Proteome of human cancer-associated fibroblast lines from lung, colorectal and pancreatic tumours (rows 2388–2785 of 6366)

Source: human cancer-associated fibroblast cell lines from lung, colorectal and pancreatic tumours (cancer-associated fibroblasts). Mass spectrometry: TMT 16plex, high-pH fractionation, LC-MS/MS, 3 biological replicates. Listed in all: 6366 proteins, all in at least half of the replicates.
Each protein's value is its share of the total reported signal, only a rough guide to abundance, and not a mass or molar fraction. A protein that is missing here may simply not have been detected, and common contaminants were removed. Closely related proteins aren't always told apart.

gene_name	protein	amount (ppm)	detected_in
RBM3	RNA-binding protein 3	87	3/3
ITPR2	Inositol 1,4,5-trisphosphate-gated calcium channel ITPR2	87	3/3
HARS2	Histidine--tRNA ligase, mitochondrial	87	3/3
GCDH	Glutaryl-CoA dehydrogenase, mitochondrial	87	3/3
CDC27	Cell division cycle protein 27 homolog	87	3/3
NHLRC2	NHL repeat-containing protein 2	87	3/3
CSNK2B	Casein kinase II subunit beta	87	3/3
UQCRFS1	Cytochrome b-c1 complex subunit Rieske, mitochondrial	87	3/3
MRPL50	Large ribosomal subunit protein mL50	87	3/3
LUC7L2	Putative RNA-binding protein Luc7-like 2	87	3/3
PCF11	Pre-mRNA cleavage complex 2 protein Pcf11	87	3/3
ARFGEF2	Brefeldin A-inhibited guanine nucleotide-exchange protein 2	87	3/3
CARM1	Histone-arginine methyltransferase CARM1	87	3/3
VIRMA	Protein virilizer homolog	86	3/3
WWTR1	WW domain-containing transcription regulator protein 1	86	3/3
OSTF1	Osteoclast-stimulating factor 1	86	3/3
NHERF2	Na(+)/H(+) exchange regulatory cofactor NHE-RF2	86	3/3
SGPL1	Sphingosine-1-phosphate lyase 1	86	3/3
SNX5	Sorting nexin-5	86	3/3
CNPY4	Protein canopy homolog 4	86	3/3
CDKAL1	Threonylcarbamoyladenosine tRNA methylthiotransferase	86	3/3
FXR2	RNA-binding protein FXR2	86	3/3
VIPAS39	Spermatogenesis-defective protein 39 homolog	86	3/3
NIF3L1	NIF3-like protein 1	86	3/3
MECP2	Methyl-CpG-binding protein 2	86	3/3
TKFC	Triokinase/FMN cyclase	86	3/3
UBQLN1	Ubiquilin-1	86	3/3
SQSTM1	Sequestosome-1	86	3/3
CDC42EP1	Cdc42 effector protein 1	86	3/3
CYC1	Cytochrome c1, heme protein, mitochondrial	86	3/3
KIF4A	Chromosome-associated kinesin KIF4A	86	3/3
BRD9	Bromodomain-containing protein 9	86	3/3
DNAJC1	DnaJ homolog subfamily C member 1	86	3/3
UBE3A	Ubiquitin-protein ligase E3A	86	3/3
NIPSNAP1	Protein NipSnap homolog 1	86	3/3
HGH1	Protein HGH1 homolog	86	3/3
H1-1	Histone H1.1	86	3/3
FNTB	Protein farnesyltransferase subunit beta	86	3/3
MAD1L1	Mitotic spindle assembly checkpoint protein MAD1	86	3/3
SF3B6	Splicing factor 3B subunit 6	86	3/3
SAMM50	Sorting and assembly machinery component 50 homolog	86	3/3
H1-0	Histone H1.0	85	3/3
CASK	Peripheral plasma membrane protein CASK	85	3/3
PBDC1	Protein PBDC1	85	3/3
PANK4	4'-phosphopantetheine phosphatase	85	3/3
QRSL1	Glutamyl-tRNA(Gln) amidotransferase subunit A, mitochondrial	85	3/3
LSG1	Large subunit GTPase 1 homolog	85	3/3
GTF2F1	General transcription factor IIF subunit 1	85	3/3
PSMB8	Proteasome subunit beta type-8	85	3/3
THUMPD1	THUMP domain-containing protein 1	85	3/3
SH3BP1	SH3 domain-binding protein 1	85	3/3
ARAP1	Arf-GAP with Rho-GAP domain, ANK repeat and PH domain-containing protein 1	85	3/3
VAPB	Vesicle-associated membrane protein-associated protein B/C	85	3/3
ATM	Serine-protein kinase ATM	85	3/3
NOSIP	Nitric oxide synthase-interacting protein	85	3/3
GNG5	Guanine nucleotide-binding protein G(I)/G(S)/G(O) subunit gamma-5	85	3/3
ZCCHC8	Zinc finger CCHC domain-containing protein 8	84	3/3
CMAS	N-acylneuraminate cytidylyltransferase	84	3/3
EPN2	Epsin-2	84	3/3
RFC1	Replication factor C subunit 1	84	3/3
AUP1	Lipid droplet-regulating VLDL assembly factor AUP1	84	3/3
NOP53	Ribosome biogenesis protein NOP53	84	3/3
CXorf38	Uncharacterized protein CXorf38	84	3/3
PTGES3	Prostaglandin E synthase 3	84	3/3
ARMC6	Armadillo repeat-containing protein 6	84	3/3
ARL8B	ADP-ribosylation factor-like protein 8B	84	3/3
NFIC	Nuclear factor 1 C-type	84	3/3
FAM50A	Protein FAM50A	84	3/3
ARIH1	E3 ubiquitin-protein ligase ARIH1	84	3/3
BROX	BRO1 domain-containing protein BROX	83	3/3
ENO3	Beta-enolase	83	3/3
DNTTIP2	Deoxynucleotidyltransferase terminal-interacting protein 2	83	3/3
FMNL2	Formin-like protein 2	83	3/3
POLR2C	DNA-directed RNA polymerase II subunit RPB3	83	3/3
SH2D4A	SH2 domain-containing protein 4A	83	3/3
ELMO2	Engulfment and cell motility protein 2	83	3/3
ABRACL	Costars family protein ABRACL	83	3/3
ILVBL	2-hydroxyacyl-CoA lyase 2	83	3/3
PSPC1	Paraspeckle component 1	83	3/3
XPO4	Exportin-4	83	3/3
RAB13	Ras-related protein Rab-13	83	3/3
TRRAP	Transformation/transcription domain-associated protein	83	3/3
TPP1	Tripeptidyl-peptidase 1	83	3/3
MRPL1	Large ribosomal subunit protein uL1m	83	3/3
DHX37	Probable ATP-dependent RNA helicase DHX37	83	3/3
RPS26	Small ribosomal subunit protein eS26	83	3/3
ANO6	Anoctamin-6	83	3/3
EXOSC9	Exosome complex component RRP45	83	3/3
LSM4	U6 snRNA-associated Sm-like protein LSm4	82	3/3
IFI35	Interferon-induced 35 kDa protein	82	3/3
RB1	Retinoblastoma-associated protein	82	3/3
LAMTOR5	Ragulator complex protein LAMTOR5	82	3/3
STT3B	Dolichyl-diphosphooligosaccharide--protein glycosyltransferase subunit STT3B	82	3/3
EMC2	ER membrane protein complex subunit 2	82	3/3
NCOR1	Nuclear receptor corepressor 1	82	3/3
PES1	Pescadillo homolog	82	3/3
MTCH1	Mitochondrial carrier homolog 1	82	3/3
PEX19	Peroxisomal biogenesis factor 19	82	3/3
RAB9A	Ras-related protein Rab-9A	82	3/3
SGTB	Small glutamine-rich tetratricopeptide repeat-containing protein beta	82	3/3
VPS33A	Vacuolar protein sorting-associated protein 33A	82	3/3
ATP6V0A1	V-type proton ATPase 116 kDa subunit a 1	82	3/3
GSTM2	Glutathione S-transferase Mu 2	82	3/3
PANX1	Pannexin-1	82	3/3
NDUFAF4	NADH dehydrogenase [ubiquinone] 1 alpha subcomplex assembly factor 4	82	3/3
FLYWCH2	FLYWCH family member 2	82	3/3
RBBP7	Histone-binding protein RBBP7	82	3/3
TTI2	TELO2-interacting protein 2	81	3/3
ANTXR2	Anthrax toxin receptor 2	81	3/3
MED14	Mediator of RNA polymerase II transcription subunit 14	81	3/3
PPP1R10	Serine/threonine-protein phosphatase 1 regulatory subunit 10	81	3/3
WASF2	Actin-binding protein WASF2	81	3/3
GALNT5	Polypeptide N-acetylgalactosaminyltransferase 5	81	3/3
HERC2	E3 ubiquitin-protein ligase HERC2	81	3/3
GNPNAT1	Glucosamine 6-phosphate N-acetyltransferase	81	3/3
BAG4	BAG family molecular chaperone regulator 4	81	3/3
YBX1	Y-box-binding protein 1	81	3/3
PARN	Poly(A)-specific ribonuclease PARN	81	3/3
COL4A1	Collagen alpha-1(IV) chain	81	3/3
HSD17B11	Estradiol 17-beta-dehydrogenase 11	81	3/3
RABL6	Rab-like protein 6	81	3/3
HMGN2	Non-histone chromosomal protein HMG-17	81	3/3
STAT2	Signal transducer and activator of transcription 2	81	3/3
MAGED1	Melanoma-associated antigen D1	81	3/3
XAB2	Pre-mRNA-splicing factor SYF1	81	3/3
MRPL38	Large ribosomal subunit protein mL38	81	3/3
MT-CO1	Cytochrome c oxidase subunit 1	81	3/3
HEATR5B	HEAT repeat-containing protein 5B	81	3/3
DHRS4	Dehydrogenase/reductase SDR family member 4	81	3/3
RBFOX2	RNA binding protein fox-1 homolog 2	81	3/3
NUDT9	ADP-ribose pyrophosphatase, mitochondrial	80	3/3
LPCAT1	Lysophosphatidylcholine acyltransferase 1	80	3/3
MRPL46	Large ribosomal subunit protein mL46	80	3/3
MAP2K7	Dual specificity mitogen-activated protein kinase kinase 7	80	3/3
PYM1	Partner of Y14 and mago	80	3/3
ERCC6L	DNA excision repair protein ERCC-6-like	80	3/3
PDE5A	cGMP-specific 3',5'-cyclic phosphodiesterase	80	3/3
CPSF1	Cleavage and polyadenylation specificity factor subunit 1	80	3/3
HMOX1	Heme oxygenase 1	80	3/3
DHX16	Pre-mRNA-splicing factor ATP-dependent RNA helicase DHX16	80	3/3
BCAT2	Branched-chain-amino-acid aminotransferase, mitochondrial	80	3/3
SIRT2	NAD-dependent protein deacetylase sirtuin-2	80	3/3
RBCK1	RanBP-type and C3HC4-type zinc finger-containing protein 1	80	3/3
WARS2	Tryptophan--tRNA ligase, mitochondrial	80	3/3
USP48	Ubiquitin carboxyl-terminal hydrolase 48	80	3/3
CDC123	Translation initiation factor eIF2 assembly protein	80	3/3
LAMTOR2	Ragulator complex protein LAMTOR2	80	3/3
TRIM3	Tripartite motif-containing protein 3	80	3/3
NDUFA6	NADH dehydrogenase [ubiquinone] 1 alpha subcomplex subunit 6	80	3/3
RINT1	RAD50-interacting protein 1	80	3/3
ELOA	Elongin-A	80	3/3
EIF2B1	Translation initiation factor eIF2B subunit alpha	80	3/3
SDF2	Stromal cell-derived factor 2	80	3/3
SRSF4	Serine/arginine-rich splicing factor 4	80	3/3
UFM1	Ubiquitin-fold modifier 1	79	3/3
LMAN2L	VIP36-like protein	79	3/3
VWA5A	von Willebrand factor A domain-containing protein 5A	79	3/3
MICU1	Calcium uptake protein 1, mitochondrial	79	3/3
OCRL	Inositol polyphosphate 5-phosphatase OCRL	79	3/3
NDUFB9	NADH dehydrogenase [ubiquinone] 1 beta subcomplex subunit 9	79	3/3
TBC1D9B	TBC1 domain family member 9B	79	3/3
PSMB3	Proteasome subunit beta type-3	79	3/3
ALYREF	THO complex subunit 4	79	3/3
WDR26	WD repeat-containing protein 26	79	3/3
CCDC6	Coiled-coil domain-containing protein 6	79	3/3
GTF2F2	General transcription factor IIF subunit 2	79	3/3
PIGS	GPI-anchor transamidase component PIGS	79	3/3
DCP1A	mRNA-decapping enzyme 1A	79	3/3
SMU1	WD40 repeat-containing protein SMU1	79	3/3
EML3	Echinoderm microtubule-associated protein-like 3	79	3/3
ITCH	E3 ubiquitin-protein ligase Itchy homolog	79	3/3
BID	BH3-interacting domain death agonist	79	3/3
RIOK2	Serine/threonine-protein kinase RIO2	79	3/3
ENY2	Transcription and mRNA export factor ENY2	79	3/3
CHORDC1	Cysteine and histidine-rich domain-containing protein 1	79	3/3
BMS1	Ribosome biogenesis protein BMS1 homolog	78	3/3
NFKB2	Nuclear factor NF-kappa-B p100 subunit	78	3/3
GTF2E2	Transcription initiation factor IIE subunit beta	78	3/3
MFF	Mitochondrial fission factor	78	3/3
PPCS	Phosphopantothenate--cysteine ligase	78	3/3
ADAMTS1	A disintegrin and metalloproteinase with thrombospondin motifs 1	78	3/3
SLC25A5	ADP/ATP translocase 2	78	3/3
GRWD1	Glutamate-rich WD repeat-containing protein 1	78	3/3
NDUFB11	NADH dehydrogenase [ubiquinone] 1 beta subcomplex subunit 11, mitochondrial	78	3/3
UBE2L3	Ubiquitin-conjugating enzyme E2 L3	78	3/3
BCL10	B-cell lymphoma/leukemia 10	78	3/3
RFC2	Replication factor C subunit 2	78	3/3
NECAP2	Adaptin ear-binding coat-associated protein 2	78	3/3
PHIP	PH-interacting protein	78	3/3
FAHD2A	Oxaloacetate tautomerase FAHD2A, mitochondrial	78	3/3
CNOT3	CCR4-NOT transcription complex subunit 3	78	3/3
PUS1	Pseudouridylate synthase 1 homolog	78	3/3
DDX56	Probable ATP-dependent RNA helicase DDX56	78	3/3
GOLGA5	Golgin subfamily A member 5	78	3/3
ABI1	Abl interactor 1	78	3/3
PHAX	Phosphorylated adapter RNA export protein	78	3/3
STK3	Serine/threonine-protein kinase 3	78	3/3
NRBP1	Nuclear receptor-binding protein	78	3/3
METTL3	N(6)-adenosine-methyltransferase catalytic subunit METTL3	77	3/3
TIMM10	Mitochondrial import inner membrane translocase subunit Tim10	77	3/3
TXNDC9	Thioredoxin domain-containing protein 9	77	3/3
TM9SF1	Transmembrane 9 superfamily member 1	77	3/3
PRKCD	Protein kinase C delta type	77	3/3
OTUD6B	Deubiquitinase OTUD6B	77	3/3
MTMR6	Phosphatidylinositol-3,5-bisphosphate 3-phosphatase MTMR6	77	3/3
HMGB3	High mobility group protein B3	77	3/3
ACAP2	Arf-GAP with coiled-coil, ANK repeat and PH domain-containing protein 2	77	3/3
CMBL	Carboxymethylenebutenolidase homolog	77	3/3
DNPEP	Aspartyl aminopeptidase	77	3/3
MICOS13	MICOS complex subunit MIC13	77	3/3
FMR1	Fragile X messenger ribonucleoprotein 1	77	3/3
EXOSC7	Exosome complex component RRP42	77	3/3
UBE2S	Ubiquitin-conjugating enzyme E2 S	77	3/3
TXNDC17	Thioredoxin domain-containing protein 17	77	3/3
MFGE8	Lactadherin	77	3/3
TRAPPC4	Trafficking protein particle complex subunit 4	77	3/3
RASA3	Ras GTPase-activating protein 3	77	3/3
PACSIN3	Protein kinase C and casein kinase substrate in neurons protein 3	77	3/3
CERT1	Ceramide transfer protein	77	3/3
ATP6AP1	V-type proton ATPase subunit S1	77	3/3
TMEM126A	Transmembrane protein 126A	77	3/3
MICALL2	MICAL-like protein 2	77	3/3
PRKAG1	5'-AMP-activated protein kinase subunit gamma-1	77	3/3
PRMT3	Protein arginine N-methyltransferase 3	76	3/3
RAB5B	Ras-related protein Rab-5B	76	3/3
LPGAT1	Acyl-CoA:lysophosphatidylglycerol acyltransferase 1	76	3/3
LARS2	Leucine--tRNA ligase, mitochondrial	76	3/3
UBR2	E3 ubiquitin-protein ligase UBR2	76	3/3
GNL3L	Guanine nucleotide-binding protein-like 3-like protein	76	3/3
RPRD1B	Regulation of nuclear pre-mRNA domain-containing protein 1B	76	3/3
UBA5	Ubiquitin-like modifier-activating enzyme 5	76	3/3
RAD21	Double-strand-break repair protein rad21 homolog	76	3/3
BLVRB	Flavin reductase (NADPH)	76	3/3
TRAF2	TNF receptor-associated factor 2	76	3/3
HACD3	Very-long-chain (3R)-3-hydroxyacyl-CoA dehydratase 3	76	3/3
ECI1	Enoyl-CoA delta isomerase 1, mitochondrial	76	3/3
CAV2	Caveolin-2	76	3/3
PPP1R9B	Neurabin-2	76	3/3
MIX23	Protein MIX23	76	3/3
NDC80	Kinetochore protein NDC80 homolog	76	3/3
DCAF13	DDB1- and CUL4-associated factor 13	76	3/3
ABHD14B	Putative protein-lysine deacylase ABHD14B	76	3/3
MAIP1	m-AAA protease-interacting protein 1, mitochondrial	76	3/3
TATDN1	Deoxyribonuclease TATDN1	76	3/3
PI4KB	Phosphatidylinositol 4-kinase beta	76	3/3
FBXW11	F-box/WD repeat-containing protein 11	76	3/3
HEATR3	HEAT repeat-containing protein 3	76	3/3
CHID1	Chitinase domain-containing protein 1	76	3/3
RIF1	Telomere-associated protein RIF1	76	3/3
EMB	Embigin	76	3/3
ATP5ME	ATP synthase F(0) complex subunit e, mitochondrial	76	3/3
POLR1B	DNA-directed RNA polymerase I subunit RPA2	76	3/3
HSPB8	Heat shock protein beta-8	75	3/3
TMPO	Lamina-associated polypeptide 2, isoform alpha	75	3/3
RPS4Y1	Small ribosomal subunit protein eS4, Y isoform 1	75	3/3
SMARCB1	SWI/SNF-related matrix-associated actin-dependent regulator of chromatin subfamily B member 1	75	3/3
BIRC2	Baculoviral IAP repeat-containing protein 2	75	3/3
CCDC91	Coiled-coil domain-containing protein 91	75	3/3
TBCEL	Tubulin-specific chaperone cofactor E-like protein	75	3/3
NAAA	N-acylethanolamine-hydrolyzing acid amidase	75	3/3
PCOLCE	Procollagen C-endopeptidase enhancer 1	75	3/3
POTEJ	POTE ankyrin domain family member J	75	3/3
MSH3	DNA mismatch repair protein Msh3	75	3/3
PITPNA	Phosphatidylinositol transfer protein alpha isoform	75	3/3
ARHGEF11	Rho guanine nucleotide exchange factor 11	75	3/3
RAVER1	Ribonucleoprotein PTB-binding 1	75	3/3
ZC3H4	Zinc finger CCCH domain-containing protein 4	75	3/3
NFS1	Cysteine desulfurase	75	3/3
PDCD10	Programmed cell death protein 10	75	3/3
ENOPH1	Enolase-phosphatase E1	75	3/3
PPP2R1B	Serine/threonine-protein phosphatase 2A 65 kDa regulatory subunit A beta isoform	75	3/3
CZIB	CXXC motif containing zinc binding protein	75	3/3
EARS2	Nondiscriminating glutamyl-tRNA synthetase EARS2, mitochondrial	75	3/3
ARHGEF10	Rho guanine nucleotide exchange factor 10	75	3/3
MTX1	Metaxin-1	75	3/3
EIF4A2	Eukaryotic initiation factor 4A-II	75	3/3
ZNF598	E3 ubiquitin-protein ligase ZNF598	74	3/3
FUT8	Alpha-(1,6)-fucosyltransferase	74	3/3
MDC1	Mediator of DNA damage checkpoint protein 1	74	3/3
ERP44	Endoplasmic reticulum resident protein 44	74	3/3
COMMD9	COMM domain-containing protein 9	74	3/3
DARS2	Aspartate--tRNA ligase, mitochondrial	74	3/3
NUDT3	Diphosphoinositol polyphosphate phosphohydrolase 1	74	3/3
UBAP2	Ubiquitin-associated protein 2	74	3/3
SEC61B	Protein transport protein Sec61 subunit beta	74	3/3
STIM2	Stromal interaction molecule 2	74	3/3
PDCD4	Programmed cell death protein 4	74	3/3
NEFM	Neurofilament medium polypeptide	74	3/3
SRSF10	Serine/arginine-rich splicing factor 10	74	3/3
NCBP2	Nuclear cap-binding protein subunit 2	74	3/3
TAX1BP3	Tax1-binding protein 3	74	3/3
LARP4	La-related protein 4	74	3/3
RILPL1	RILP-like protein 1	74	3/3
CTBP2	C-terminal-binding protein 2	74	3/3
FAM20B	Glycosaminoglycan xylosylkinase	74	3/3
MVD	Diphosphomevalonate decarboxylase	74	3/3
SARS2	Serine--tRNA ligase, mitochondrial	74	3/3
TXNL4A	Thioredoxin-like protein 4A	74	3/3
C14orf119	Uncharacterized protein C14orf119	74	3/3
DNAJB12	DnaJ homolog subfamily B member 12	73	3/3
PPIG	Peptidyl-prolyl cis-trans isomerase G	73	3/3
ICAM1	Intercellular adhesion molecule 1	73	3/3
TBCC	Tubulin-specific chaperone C	73	3/3
PHF3	PHD finger protein 3	73	3/3
DUS3L	tRNA-dihydrouridine(47) synthase [NAD(P)(+)]-like	73	3/3
PLRG1	Pleiotropic regulator 1	73	3/3
FNDC3A	Fibronectin type-III domain-containing protein 3A	73	3/3
SMARCE1	SWI/SNF-related matrix-associated actin-dependent regulator of chromatin subfamily E member 1	73	3/3
TSN	Translin	73	3/3
DDHD2	Triacylglycerol hydrolase DDHD2	73	3/3
ATP6AP2	Renin receptor	73	3/3
PSMB10	Proteasome subunit beta type-10	73	3/3
DENR	Density-regulated protein	73	3/3
PIN1	Peptidyl-prolyl cis-trans isomerase NIMA-interacting 1	73	3/3
PTTG1IP	Pituitary tumor-transforming gene 1 protein-interacting protein	73	3/3
POLA1	DNA polymerase alpha catalytic subunit	73	3/3
STX6	Syntaxin-6	73	3/3
RABL3	Rab-like protein 3	73	3/3
KRI1	Protein KRI1 homolog	73	3/3
PTPRK	Receptor-type tyrosine-protein phosphatase kappa	73	3/3
SLC7A1	High affinity cationic amino acid transporter 1	73	3/3
TFIP11	Tuftelin-interacting protein 11	73	3/3
NAGLU	Alpha-N-acetylglucosaminidase	72	3/3
FHIP2A	FHF complex subunit HOOK interacting protein 2A	72	3/3
PGAM1	Phosphoglycerate mutase 1	72	3/3
RBM27	RNA-binding protein 27	72	3/3
ATP5F1D	ATP synthase F(1) complex subunit delta, mitochondrial	72	3/3
VRK1	Serine/threonine-protein kinase VRK1	72	3/3
HDAC6	Protein deacetylase HDAC6	72	3/3
CYB5R2	NADH-cytochrome b5 reductase 2	72	3/3
SCLY	Selenocysteine lyase	72	3/3
INTS13	Integrator complex subunit 13	72	3/3
BTAF1	TATA-binding protein-associated factor 172	72	3/3
FKBP5	Peptidyl-prolyl cis-trans isomerase FKBP5	72	3/3
EMG1	Ribosomal RNA small subunit methyltransferase NEP1	72	3/3
PAFAH1B3	Platelet-activating factor acetylhydrolase IB subunit alpha1	72	3/3
PPP2R2A	Serine/threonine-protein phosphatase 2A 55 kDa regulatory subunit B alpha isoform	72	3/3
BUB3	Mitotic checkpoint protein BUB3	72	3/3
ADNP	Activity-dependent neuroprotector homeobox protein	72	3/3
HECTD3	E3 ubiquitin-protein ligase HECTD3	72	3/3
CD2BP2	CD2 antigen cytoplasmic tail-binding protein 2	72	3/3
HELZ2	3'-5' exoribonuclease HELZ2	72	3/3
CCDC25	Coiled-coil domain-containing protein 25	72	3/3
NUDCD3	NudC domain-containing protein 3	72	3/3
DCTD	Deoxycytidylate deaminase	72	3/3
PGP	Glycerol-3-phosphate phosphatase	72	3/3
LACTB	Serine beta-lactamase-like protein LACTB, mitochondrial	72	3/3
NEDD1	Protein NEDD1	72	3/3
ITPA	Inosine triphosphate pyrophosphatase	72	3/3
NFU1	NFU1 iron-sulfur cluster scaffold homolog, mitochondrial	72	3/3
MRPS26	Small ribosomal subunit protein mS26	72	3/3
PYCR1	Pyrroline-5-carboxylate reductase 1, mitochondrial	71	3/3
RAB31	Ras-related protein Rab-31	71	3/3
PTGS2	Prostaglandin G/H synthase 2	71	2/3
EEF1E1	Eukaryotic translation elongation factor 1 epsilon-1	71	3/3
AGK	Acylglycerol kinase, mitochondrial	71	3/3
MRTO4	mRNA turnover protein 4 homolog	71	3/3
RFC3	Replication factor C subunit 3	71	3/3
RPS28	Small ribosomal subunit protein eS28	71	3/3
TPMT	Thiopurine S-methyltransferase	71	3/3
RPL7L1	Ribosomal protein uL30-like	71	3/3
PREB	Guanine nucleotide-exchange factor SEC12	71	3/3
PYCARD	Apoptosis-associated speck-like protein containing a CARD	71	3/3
CPSF7	Cleavage and polyadenylation specificity factor subunit 7	71	3/3
WFS1	Wolframin	71	3/3
COG1	Conserved oligomeric Golgi complex subunit 1	71	3/3
RIDA	2-iminobutanoate/2-iminopropanoate deaminase	71	3/3
CMTR1	Cap-specific mRNA (nucleoside-2'-O-)-methyltransferase 1	71	3/3
MPC2	Mitochondrial pyruvate carrier 2	71	3/3
MACROH2A2	Core histone macro-H2A.2	71	3/3
APIP	Methylthioribulose-1-phosphate dehydratase	71	3/3
TEX10	Testis-expressed protein 10	71	3/3
SPATA20	Spermatogenesis-associated protein 20	71	3/3
RTF2	Replication termination factor 2	71	3/3
ENSEMBL:ENSBTAP00000037665	(Bos taurus) similar to Pregnancy zone protein, partial	71	3/3
BAG5	BAG family molecular chaperone regulator 5	70	3/3
CIT	Citron Rho-interacting kinase	70	3/3
DDX20	Probable ATP-dependent RNA helicase DDX20	70	3/3
EEF2K	Eukaryotic elongation factor 2 kinase	70	3/3
M6PR	Cation-dependent mannose-6-phosphate receptor	70	3/3
NDC1	Nucleoporin NDC1	70	3/3
TAP1	Antigen peptide transporter 1	70	3/3
COG7	Conserved oligomeric Golgi complex subunit 7	70	3/3
SUPV3L1	ATP-dependent RNA helicase SUPV3L1, mitochondrial	70	3/3
FDPS	Farnesyl pyrophosphate synthase	70	3/3
JCAD	Junctional cadherin 5-associated protein	70	3/3
AMOTL2	Angiomotin-like protein 2	70	3/3
C12orf57	Protein C10	70	3/3
CDCP1	CUB domain-containing protein 1	70	3/3
KIAA2013	Uncharacterized protein KIAA2013	70	3/3
USP34	Ubiquitin carboxyl-terminal hydrolase 34	70	3/3
MCCC1	Methylcrotonoyl-CoA carboxylase subunit alpha, mitochondrial	70	3/3
GALNT7	N-acetylgalactosaminyltransferase 7	70	3/3
DHX57	Putative ATP-dependent RNA helicase DHX57	70	3/3
NAPRT	Nicotinate phosphoribosyltransferase	70	3/3
PPP1R13L	RelA-associated inhibitor	70	3/3
CETN2	Centrin-2	70	3/3
TM9SF2	Transmembrane 9 superfamily member 2	70	3/3